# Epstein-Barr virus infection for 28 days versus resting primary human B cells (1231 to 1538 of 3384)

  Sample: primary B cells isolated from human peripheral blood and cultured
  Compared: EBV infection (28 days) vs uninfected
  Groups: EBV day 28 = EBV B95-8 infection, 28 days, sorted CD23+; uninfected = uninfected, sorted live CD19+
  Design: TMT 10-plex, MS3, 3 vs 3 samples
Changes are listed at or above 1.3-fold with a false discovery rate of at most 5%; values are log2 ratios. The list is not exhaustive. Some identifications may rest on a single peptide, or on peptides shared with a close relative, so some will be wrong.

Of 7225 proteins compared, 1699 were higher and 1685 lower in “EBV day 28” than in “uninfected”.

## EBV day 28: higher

| gene name | name | log2 fold change | replicates agreeing |
| --- | --- | --- | --- |
| JPT1 | Jupiter microtubule associated homolog 1 | +1.4 | 3/3 |
| PSTPIP2 | Proline-serine-threonine phosphatase-interacting protein 2 | +1.4 | 3/3 |
| PDSS2 | All trans-polyprenyl-diphosphate synthase PDSS2 | +1.4 | 3/3 |
| YRDC | Threonylcarbamoyl-AMP synthase | +1.4 | 2/2 |
| PRIM1 | DNA primase small subunit | +1.4 | 3/3 |
| PROSER1 | Proline and serine-rich protein 1 | +1.4 | 3/3 |
| IP6K2 | Inositol hexakisphosphate kinase 2 | +1.4 | 2/2 |
| NME1 | Nucleoside diphosphate kinase A | +1.4 | 3/3 |
| P3H1 | Prolyl 3-hydroxylase 1 | +1.4 | 3/3 |
| CMC1 | COX assembly mitochondrial protein homolog | +1.4 | 3/3 |
| SYNE2 | Nesprin-2 | +1.4 | 3/3 |
| DOCK7 | Dedicator of cytokinesis protein 7 | +1.4 | 3/3 |
| KSR1 | Kinase suppressor of Ras 1 | +1.4 | 3/3 |
| ZBED4 | Zinc finger BED domain-containing protein 4 | +1.4 | 2/2 |
| RBL1 | Retinoblastoma-like protein 1 | +1.4 | 3/3 |
| IRF7 | Interferon regulatory factor 7 | +1.4 | 3/3 |
| PSMB7 | Proteasome subunit beta type-7 | +1.4 | 3/3 |
| UCK2 | Uridine-cytidine kinase 2 | +1.4 | 3/3 |
| PRORP | Mitochondrial ribonuclease P catalytic subunit | +1.4 | 3/3 |
| CRELD1 | Protein disulfide isomerase CRELD1 | +1.4 | 3/3 |
| ILVBL | 2-hydroxyacyl-CoA lyase 2 | +1.4 | 3/3 |
| EMC3 | ER membrane protein complex subunit 3 | +1.4 | 3/3 |
| PDIA6 | Protein disulfide-isomerase A6 | +1.4 | 3/3 |
| FUCA1 | Tissue alpha-L-fucosidase | +1.4 | 3/3 |
| MCM8 | DNA helicase MCM8 | +1.4 | 3/3 |
| SDF4 | 45 kDa calcium-binding protein | +1.4 | 3/3 |
| EMC4 | ER membrane protein complex subunit 4 | +1.4 | 3/3 |
| TBL2 | Transducin beta-like protein 2 | +1.4 | 3/3 |
| SELENOS | Selenoprotein S | +1.4 | 3/3 |
| TFDP1 | Transcription factor Dp-1 | +1.4 | 3/3 |
| CD27 | CD27 antigen | +1.4 | 3/3 |
| UST | Uronyl 2-sulfotransferase | +1.4 | 2/2 |
| FDFT1 | Squalene synthase | +1.4 | 3/3 |
| HAT1 | Histone acetyltransferase type B catalytic subunit | +1.4 | 3/3 |
| HMGCS1 | Hydroxymethylglutaryl-CoA synthase, cytoplasmic | +1.4 | 3/3 |
| REEP4 | Receptor expression-enhancing protein 4 | +1.4 | 3/3 |
| MRPS18C | Small ribosomal subunit protein bS18m | +1.4 | 2/2 |
| IKBIP | Inhibitor of nuclear factor kappa-B kinase-interacting protein | +1.4 | 3/3 |
| FCRLA | Fc receptor-like A | +1.4 | 3/3 |
| MDM2 | E3 ubiquitin-protein ligase Mdm2 | +1.4 | 3/3 |
| FUT8 | Alpha-(1,6)-fucosyltransferase | +1.4 | 3/3 |
| IMMP2L | Mitochondrial inner membrane protease subunit 2 | +1.4 | 2/2 |
| GLCCI1 | Glucocorticoid-induced transcript 1 protein | +1.4 | 2/2 |
| NLRP2 | NACHT, LRR and PYD domains-containing protein 2 | +1.3 | 3/3 |
| MAD2L1 | Mitotic spindle assembly checkpoint protein MAD2A | +1.3 | 3/3 |
| RNF149 | E3 ubiquitin-protein ligase RNF149 | +1.3 | 3/3 |
| GAS7 | Growth arrest-specific protein 7 | +1.3 | 3/3 |
| ACOX1 | Peroxisomal acyl-coenzyme A oxidase 1 | +1.3 | 3/3 |
| TIMELESS | Protein timeless homolog | +1.3 | 3/3 |
| GRAMD1A | Protein Aster-A | +1.3 | 3/3 |
| TNFAIP3 | Tumor necrosis factor alpha-induced protein 3 | +1.3 | 3/3 |
| SMYD2 | N-lysine methyltransferase SMYD2 | +1.3 | 3/3 |
| PTDSS2 | Phosphatidylserine synthase 2 | +1.3 | 3/3 |
| TET2 | Methylcytosine dioxygenase TET2 | +1.3 | 3/3 |
| GLT8D1 | Glycosyltransferase 8 domain-containing protein 1 | +1.3 | 3/3 |
| VEZT | Vezatin | +1.3 | 3/3 |
| PKLR | Pyruvate kinase PKLR | +1.3 | 3/3 |
| PHYH | Phytanoyl-CoA dioxygenase, peroxisomal | +1.3 | 2/2 |
| ZNRD2 | Protein ZNRD2 | +1.3 | 3/3 |
| RAB5IF | GEL complex subunit OPTI | +1.3 | 3/3 |
| LYRM7 | Complex III assembly factor LYRM7 | +1.3 | 3/3 |
| PI4K2B | Phosphatidylinositol 4-kinase type 2-beta | +1.3 | 3/3 |
| P4HB | Protein disulfide-isomerase | +1.3 | 3/3 |
| FABP5 | Fatty acid-binding protein 5 | +1.3 | 3/3 |
| HMGCR | 3-hydroxy-3-methylglutaryl-coenzyme A reductase | +1.3 | 3/3 |
| AMMECR1 | Nuclear protein AMMECR1 | +1.3 | 3/3 |
| BOLA3 | BolA-like protein 3 | +1.3 | 3/3 |
| IQGAP2 | Ras GTPase-activating-like protein IQGAP2 | +1.3 | 3/3 |
| PGRMC1 | Membrane-associated progesterone receptor component 1 | +1.3 | 3/3 |
| EEF1AKMT1 | EEF1A lysine methyltransferase 1 | +1.3 | 3/3 |
| TST | Thiosulfate sulfurtransferase | +1.3 | 3/3 |
| TMEM263 | Transmembrane protein 263 | +1.3 | 3/3 |
| OPTN | Optineurin | +1.3 | 3/3 |
| AARS1 | Alanine--tRNA ligase, cytoplasmic | +1.3 | 3/3 |
| KCNQ5 | Potassium voltage-gated channel subfamily KQT member 5 | +1.3 | 2/2 |
| ACBD5 | Acyl-CoA-binding domain-containing protein 5 | +1.3 | 3/3 |
| MMGT1 | ER membrane protein complex subunit 5 | +1.3 | 2/2 |
| SDF2L1 | Stromal cell-derived factor 2-like protein 1 | +1.3 | 3/3 |
| AGPS | Alkyldihydroxyacetonephosphate synthase, peroxisomal | +1.3 | 3/3 |
| LPCAT4 | Lysophospholipid acyltransferase LPCAT4 | +1.3 | 3/3 |
| GLMN | Glomulin | +1.3 | 3/3 |
| ATRAID | All-trans retinoic acid-induced differentiation factor | +1.3 | 3/3 |
| EXD2 | Exonuclease 3'-5' domain-containing protein 2 | +1.3 | 3/3 |
| NUDT12 | NAD-capped RNA hydrolase NUDT12 | +1.3 | 3/3 |
| SLC30A1 | Proton-coupled zinc antiporter SLC30A1 | +1.3 | 3/3 |
| GIMAP2 | GTPase IMAP family member 2 | +1.3 | 3/3 |
| GALNT2 | Polypeptide N-acetylgalactosaminyltransferase 2 | +1.3 | 3/3 |
| GALNT6 | Polypeptide N-acetylgalactosaminyltransferase 6 | +1.3 | 3/3 |
| FAM111A | Serine protease FAM111A | +1.3 | 3/3 |
| ANKRD17 | Ankyrin repeat domain-containing protein 17 | +1.3 | 3/3 |
| TTF2 | Transcription termination factor 2 | +1.3 | 3/3 |
| NRDC | Nardilysin | +1.3 | 3/3 |
| PRIM2 | DNA primase large subunit | +1.3 | 3/3 |
| HSPA5 | Endoplasmic reticulum chaperone BiP | +1.3 | 3/3 |
| ABHD12 | Lysophosphatidylserine lipase ABHD12 | +1.3 | 3/3 |
| DNMT1 | DNA (cytosine-5)-methyltransferase 1 | +1.3 | 3/3 |
| SLC3A2 | Amino acid transporter heavy chain SLC3A2 | +1.3 | 3/3 |
| PARVB | Beta-parvin | +1.3 | 3/3 |
| PSMG1 | Proteasome assembly chaperone 1 | +1.3 | 3/3 |
| SLC2A5 | Solute carrier family 2, facilitated glucose transporter member 5 | +1.3 | 3/3 |
| PGM3 | Phosphoacetylglucosamine mutase | +1.3 | 3/3 |
| WARS1 | Tryptophan--tRNA ligase, cytoplasmic | +1.3 | 3/3 |
| CLCC1 | Chloride channel CLIC-like protein 1 | +1.3 | 3/3 |
| ZNF226 | Zinc finger protein 226 | +1.3 | 2/2 |
| ZNF275 | Zinc finger protein 275 | +1.3 | 3/3 |
| MCM5 | DNA replication licensing factor MCM5 | +1.3 | 3/3 |
| TMX2 | Thioredoxin-related transmembrane protein 2 | +1.3 | 3/3 |
| ATP8B2 | Phospholipid-transporting ATPase ID | +1.3 | 2/2 |
| SLC30A7 | Zinc transporter 7 | +1.3 | 3/3 |
| PABPC4 | Polyadenylate-binding protein 4 | +1.3 | 3/3 |
| TMCO1 | Calcium load-activated calcium channel | +1.3 | 3/3 |
| RTN4 | Reticulon-4 | +1.3 | 3/3 |
| ERLEC1 | Endoplasmic reticulum lectin 1 | +1.3 | 3/3 |
| COX18 | Cytochrome c oxidase assembly protein COX18, mitochondrial | +1.3 | 3/3 |
| ASS1 | Argininosuccinate synthase | +1.3 | 3/3 |
| GPRIN1 | G protein-regulated inducer of neurite outgrowth 1 | +1.2 | 3/3 |
| SLAMF7 | SLAM family member 7 | +1.2 | 2/2 |
| ABCC4 | ATP-binding cassette sub-family C member 4 | +1.2 | 3/3 |
| SLC4A7 | Sodium bicarbonate cotransporter 3 | +1.2 | 3/3 |
| SCO2 | Protein SCO2 homolog, mitochondrial | +1.2 | 3/3 |
| ARHGAP35 | Rho GTPase-activating protein 35 | +1.2 | 3/3 |
| STK33 | Serine/threonine-protein kinase 33 | +1.2 | 3/3 |
| DNMT3A | DNA (cytosine-5)-methyltransferase 3A | +1.2 | 3/3 |
| MPP1 | 55 kDa erythrocyte membrane protein | +1.2 | 3/3 |
| MSRB2 | Methionine-R-sulfoxide reductase B2, mitochondrial | +1.2 | 3/3 |
| IPO4 | Importin-4 | +1.2 | 3/3 |
| PKM | Pyruvate kinase PKM | +1.2 | 3/3 |
| EYA3 | Protein phosphatase EYA3 | +1.2 | 3/3 |
| NENF | Neudesin | +1.2 | 3/3 |
| CLPX | ATP-dependent clpX-like chaperone, mitochondrial | +1.2 | 3/3 |
| POLD2 | DNA polymerase delta subunit 2 | +1.2 | 3/3 |
| STX11 | Syntaxin-11 | +1.2 | 3/3 |
| NLN | Neurolysin, mitochondrial | +1.2 | 3/3 |
| NEK6 | Serine/threonine-protein kinase Nek6 | +1.2 | 3/3 |
| TMCC3 | Transmembrane and coiled-coil domain protein 3 | +1.2 | 3/3 |
| ECD | Protein ecdysoneless homolog | +1.2 | 3/3 |
| CENPT | Centromere protein T | +1.2 | 3/3 |
| CRYBG3 | Very large A-kinase anchor protein | +1.2 | 3/3 |
| CD151 | CD151 antigen | +1.2 | 3/3 |
| HERC6 | Probable E3 ubiquitin-protein ligase HERC6 | +1.2 | 2/2 |
| APOE | Apolipoprotein E | +1.2 | 3/3 |
| SLC7A6 | Y+L amino acid transporter 2 | +1.2 | 3/3 |
| XAF1 | XIAP-associated factor 1 | +1.2 | 3/3 |
| DAG1 | Dystroglycan 1 | +1.2 | 2/2 |
| ALDH2 | Aldehyde dehydrogenase, mitochondrial | +1.2 | 3/3 |
| CENPS | Centromere protein S | +1.2 | 3/3 |
| MFN1 | Mitofusin-1 | +1.2 | 3/3 |
| GDE1 | Glycerophosphodiester phosphodiesterase 1 | +1.2 | 3/3 |
| SLC38A10 | Solute carrier family 38 member 10 | +1.2 | 3/3 |
| GBP1 | Guanylate-binding protein 1 | +1.2 | 3/3 |
| MTMR4 | Phosphatidylinositol-3,5-bisphosphate 3-phosphatase MTMR4 | +1.2 | 3/3 |
| SPINDOC | Spindlin interactor and repressor of chromatin-binding protein | +1.2 | 3/3 |
| TBCD | Tubulin-specific chaperone D | +1.2 | 3/3 |
| GIMAP4 | GTPase IMAP family member 4 | +1.2 | 2/2 |

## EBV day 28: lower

| gene | protein name | log2 fold change | replicates agreeing |
| --- | --- | --- | --- |
| PLCG2 | 1-phosphatidylinositol 4,5-bisphosphate phosphodiesterase gamma-2 | -1.1 | 3/3 |
| STK11IP | Serine/threonine-protein kinase 11-interacting protein | -1.1 | 3/3 |
| LRCH4 | Leucine-rich repeat and calponin homology domain-containing protein 4 | -1.1 | 3/3 |
| OSGEP | tRNA N6-adenosine threonylcarbamoyltransferase | -1.1 | 3/3 |
| IMPACT | Protein IMPACT | -1.1 | 2/2 |
| CNST | Consortin | -1.1 | 3/3 |
| JUND | Transcription factor JunD | -1.1 | 2/2 |
| PEBP1 | Phosphatidylethanolamine-binding protein 1 | -1.1 | 3/3 |
| CDKN2AIP | CDKN2A-interacting protein | -1.1 | 3/3 |
| P2RY10 | Putative P2Y purinoceptor 10 | -1.1 | 2/2 |
| IRAK4 | Interleukin-1 receptor-associated kinase 4 | -1.1 | 3/3 |
| RAB4B | Ras-related protein Rab-4B | -1.1 | 3/3 |
| CLK1 | Dual specificity protein kinase CLK1 | -1.1 | 3/3 |
| SIN3A | Paired amphipathic helix protein Sin3a | -1.1 | 3/3 |
| NRF1 | Nuclear respiratory factor 1 | -1.1 | 3/3 |
| MEN1 | Menin | -1.1 | 3/3 |
| KIF21B | Kinesin-like protein KIF21B | -1.1 | 3/3 |
| AGO4 | Protein argonaute-4 | -1.1 | 3/3 |
| IRAK1 | Interleukin-1 receptor-associated kinase 1 | -1.1 | 3/3 |
| PPM1F | Protein phosphatase 1F | -1.1 | 3/3 |
| PRUNE1 | Exopolyphosphatase PRUNE1 | -1.1 | 2/2 |
| RNF166 | E3 ubiquitin-protein ligase RNF166 | -1.1 | 3/3 |
| MIS12 | Protein MIS12 homolog | -1.1 | 3/3 |
| UMAD1 | UBAP1-MVB12-associated (UMA)-domain containing protein 1 | -1.1 | 3/3 |
| C11orf54 | Ester hydrolase C11orf54 | -1.1 | 2/2 |
| UBTF | Nucleolar transcription factor 1 | -1.1 | 3/3 |
| NFYC | Nuclear transcription factor Y subunit gamma | -1.1 | 3/3 |
| WRNIP1 | ATPase WRNIP1 | -1.1 | 3/3 |
| ARFIP1 | Arfaptin-1 | -1.1 | 3/3 |
| SCRN1 | Secernin-1 | -1.1 | 3/3 |
| KYNU | Kynureninase | -1.1 | 3/3 |
| AGMAT | Guanidino acid hydrolase, mitochondrial | -1.1 | 3/3 |
| PHC2 | Polyhomeotic-like protein 2 | -1.1 | 3/3 |
| SBF1 | Myotubularin-related protein 5 | -1.1 | 3/3 |
| PRKACB | cAMP-dependent protein kinase catalytic subunit beta | -1.1 | 3/3 |
| YWHAB | 14-3-3 protein beta/alpha | -1.1 | 3/3 |
| ABHD17A | Alpha/beta hydrolase domain-containing protein 17A | -1.1 | 3/3 |
| RCN2 | Reticulocalbin-2 | -1.1 | 3/3 |
| GNA12 | Guanine nucleotide-binding protein subunit alpha-12 | -1.1 | 3/3 |
| PPP3CC | Serine/threonine-protein phosphatase 2B catalytic subunit gamma isoform | -1.1 | 2/2 |
| ATG14 | Beclin 1-associated autophagy-related key regulator | -1.1 | 3/3 |
| CD79B | B-cell antigen receptor complex-associated protein beta chain | -1.1 | 3/3 |
| BTK | Tyrosine-protein kinase BTK | -1.1 | 3/3 |
| GGA2 | ADP-ribosylation factor-binding protein GGA2 | -1.1 | 3/3 |
| ZNF384 | Zinc finger protein 384 | -1.1 | 3/3 |
| SEPTIN1 | Septin-1 | -1.1 | 3/3 |
| CRYL1 | Lambda-crystallin homolog | -1.1 | 3/3 |
| DDHD2 | Triacylglycerol hydrolase DDHD2 | -1.1 | 3/3 |
| LZIC | Protein LZIC | -1.1 | 3/3 |
| ZNF264 | Zinc finger protein 264 | -1.1 | 3/3 |
| CNR2 | Cannabinoid receptor 2 | -1.1 | 3/3 |
| TAF4 | Transcription initiation factor TFIID subunit 4 | -1.1 | 3/3 |
| SP140L | Nuclear body protein SP140-like protein | -1.1 | 3/3 |
| C1orf174 | UPF0688 protein C1orf174 | -1.1 | 2/2 |
| STRIP1 | Striatin-interacting protein 1 | -1.1 | 3/3 |
| CHCHD6 | MICOS complex subunit MIC25 | -1.1 | 3/3 |
| DCPS | m7GpppX diphosphatase | -1.1 | 3/3 |
| HMGN2 | Non-histone chromosomal protein HMG-17 | -1.1 | 3/3 |
| SUN2 | SUN domain-containing protein 2 | -1.1 | 3/3 |
| HDAC5 | Histone deacetylase 5 | -1.1 | 3/3 |
| ZFP36L1 | mRNA decay activator protein ZFP36L1 | -1.1 | 3/3 |
| KICS2 | KICSTOR subunit 2 | -1.1 | 3/3 |
| OPA3 | Optic atrophy 3 protein | -1.1 | 3/3 |
| ARPC4 | Actin-related protein 2/3 complex subunit 4 | -1.1 | 3/3 |
| MAF1 | Repressor of RNA polymerase III transcription MAF1 homolog | -1.1 | 3/3 |
| TERF2 | Telomeric repeat-binding factor 2 | -1.1 | 3/3 |
| ARPC3 | Actin-related protein 2/3 complex subunit 3 | -1.1 | 3/3 |
| ZNF48 | Zinc finger protein 48 | -1.1 | 3/3 |
| CBR1 | Carbonyl reductase [NADPH] 1 | -1.1 | 3/3 |
| ELMO2 | Engulfment and cell motility protein 2 | -1.1 | 3/3 |
| RCC2 | Protein RCC2 | -1.1 | 3/3 |
| MAPRE2 | Microtubule-associated protein RP/EB family member 2 | -1.1 | 3/3 |
| WDFY4 | WD repeat- and FYVE domain-containing protein 4 | -1.1 | 3/3 |
| FBXL17 | F-box/LRR-repeat protein 17 | -1.1 | 3/3 |
| NADK2 | NAD kinase 2, mitochondrial | -1.1 | 3/3 |
| JARID2 | Protein Jumonji | -1.1 | 3/3 |
| SETD1B | Histone-lysine N-methyltransferase SETD1B | -1.1 | 3/3 |
| FBXL3 | F-box/LRR-repeat protein 3 | -1.1 | 3/3 |
| PDCD4 | Programmed cell death protein 4 | -1.1 | 3/3 |
| NUMA1 | Nuclear mitotic apparatus protein 1 | -1.1 | 3/3 |
| THYN1 | Thymocyte nuclear protein 1 | -1.1 | 3/3 |
| BANP | Protein BANP | -1.1 | 3/3 |
| DOCK8 | Dedicator of cytokinesis protein 8 | -1.1 | 3/3 |
| TRIM65 | E3 ubiquitin-protein ligase TRIM65 | -1.1 | 3/3 |
| ANP32A | Acidic leucine-rich nuclear phosphoprotein 32 family member A | -1.1 | 3/3 |
| MYO15A | Unconventional myosin-XV | -1.1 | 3/3 |
| PPP1R12A | Protein phosphatase 1 regulatory subunit 12A | -1.1 | 3/3 |
| RBM38 | RNA-binding protein 38 | -1.1 | 3/3 |
| ZNF143 | Zinc finger protein 143 | -1.1 | 3/3 |
| WIPF1 | WAS/WASL-interacting protein family member 1 | -1.1 | 3/3 |
| ANKRD44 | Serine/threonine-protein phosphatase 6 regulatory ankyrin repeat subunit B | -1.1 | 3/3 |
| TBC1D10C | Carabin | -1.1 | 3/3 |
| PLCB2 | 1-phosphatidylinositol 4,5-bisphosphate phosphodiesterase beta-2 | -1.1 | 3/3 |
| ARHGEF1 | Rho guanine nucleotide exchange factor 1 | -1.1 | 3/3 |
| RIPK1 | Receptor-interacting serine/threonine-protein kinase 1 | -1.1 | 3/3 |
| NIPSNAP2 | Protein NipSnap homolog 2 | -1.1 | 3/3 |
| ZNF316 | Zinc finger protein 316 | -1.1 | 3/3 |
| NEK7 | Serine/threonine-protein kinase Nek7 | -1.0 | 3/3 |
| PITPNA | Phosphatidylinositol transfer protein alpha isoform | -1.0 | 3/3 |
| BIN2 | Bridging integrator 2 | -1.0 | 3/3 |
| HSD17B11 | Estradiol 17-beta-dehydrogenase 11 | -1.0 | 3/3 |
| RNASE6 | Ribonuclease K6 | -1.0 | 3/3 |
| KMT2A | Histone-lysine N-methyltransferase 2A | -1.0 | 3/3 |
| LENG1 | Leukocyte receptor cluster member 1 | -1.0 | 3/3 |
| PPP1R18 | Phostensin | -1.0 | 3/3 |
| BRCC3 | Lys-63-specific deubiquitinase BRCC36 | -1.0 | 3/3 |
| UHRF2 | E3 ubiquitin-protein ligase UHRF2 | -1.0 | 3/3 |
| SLC9A9 | Sodium/hydrogen exchanger 9 | -1.0 | 2/2 |
| GMFG | Glia maturation factor gamma | -1.0 | 3/3 |
| MPEG1 | Macrophage-expressed gene 1 protein | -1.0 | 3/3 |
| KAT7 | Histone acetyltransferase KAT7 | -1.0 | 3/3 |
| OARD1 | ADP-ribose glycohydrolase OARD1 | -1.0 | 3/3 |
| NCKAP1L | Nck-associated protein 1-like | -1.0 | 3/3 |
| GAB2 | GRB2-associated-binding protein 2 | -1.0 | 3/3 |
| NSMCE3 | Non-structural maintenance of chromosomes element 3 homolog | -1.0 | 3/3 |
| CCDC127 | Coiled-coil domain-containing protein 127 | -1.0 | 3/3 |
| VPS4B | Vacuolar protein sorting-associated protein 4B | -1.0 | 3/3 |
| RNF141 | RING finger protein 141 | -1.0 | 3/3 |
| LASP1 | LIM and SH3 domain protein 1 | -1.0 | 3/3 |
| TAF1 | Transcription initiation factor TFIID subunit 1 | -1.0 | 3/3 |
| FLYWCH2 | FLYWCH family member 2 | -1.0 | 3/3 |
| PITHD1 | PITH domain-containing protein 1 | -1.0 | 3/3 |
| RTCA | RNA 3'-terminal phosphate cyclase | -1.0 | 3/3 |
| LIPE | Hormone-sensitive lipase | -1.0 | 3/3 |
| CNTROB | Centrobin | -1.0 | 3/3 |
| HPS4 | BLOC-3 complex member HPS4 | -1.0 | 3/3 |
| ZFP36L2 | mRNA decay activator protein ZFP36L2 | -1.0 | 3/3 |
| EP400 | E1A-binding protein p400 | -1.0 | 3/3 |
| GLTP | Glycolipid transfer protein | -1.0 | 3/3 |
| PTER | N-acetyltaurine hydrolase | -1.0 | 3/3 |
| STAP1 | Signal-transducing adaptor protein 1 | -1.0 | 3/3 |
| AKAP13 | A-kinase anchor protein 13 | -1.0 | 3/3 |
| FNIP1 | Folliculin-interacting protein 1 | -1.0 | 3/3 |
| SOS2 | Son of sevenless homolog 2 | -1.0 | 3/3 |
| BLOC1S1 | Biogenesis of lysosome-related organelles complex 1 subunit 1 | -1.0 | 3/3 |
| BCL7C | B-cell CLL/lymphoma 7 protein family member C | -1.0 | 3/3 |
| TBRG1 | Transforming growth factor beta regulator 1 | -1.0 | 3/3 |
| FAM133A | Protein FAM133A | -1.0 | 3/3 |
| SMC6 | Structural maintenance of chromosomes protein 6 | -1.0 | 3/3 |
| ZNF691 | Zinc finger protein 691 | -1.0 | 3/3 |
| HAGH | Hydroxyacylglutathione hydrolase, mitochondrial | -1.0 | 3/3 |
| ALMS1 | Centrosome-associated protein ALMS1 | -1.0 | 3/3 |
| COX7A2L | Cytochrome c oxidase subunit 7A2-like, mitochondrial | -1.0 | 3/3 |
| JADE3 | Protein Jade-3 | -1.0 | 3/3 |
| ING3 | Inhibitor of growth protein 3 | -1.0 | 3/3 |
| CYB5R1 | NADH-cytochrome b5 reductase 1 | -1.0 | 3/3 |
| CDC42SE1 | CDC42 small effector protein 1 | -1.0 | 2/2 |
| ERC1 | ELKS/Rab6-interacting/CAST family member 1 | -1.0 | 3/3 |
| MOB2 | MOB kinase activator 2 | -1.0 | 3/3 |
| IMPA1 | Inositol monophosphatase 1 | -1.0 | 3/3 |
| MTMR12 | Myotubularin-related protein 12 | -1.0 | 3/3 |
| ZNF131 | Zinc finger protein 131 | -1.0 | 3/3 |
| TCHP | Trichoplein keratin filament-binding protein | -1.0 | 2/2 |
| RDH14 | Retinol dehydrogenase 14 | -1.0 | 3/3 |